# sorting and assembly machinery component 50 homolog (S. cerevisiae) (samm50) in Danio rerio

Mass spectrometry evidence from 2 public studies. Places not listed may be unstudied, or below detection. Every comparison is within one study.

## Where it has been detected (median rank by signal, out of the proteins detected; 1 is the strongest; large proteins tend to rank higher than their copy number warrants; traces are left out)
• ventricle — no. 410 of 5000 (1 study)
• atrium — no. 590 of 5300 (1 study)
• larva — no. 1700 of 6000 (1 study)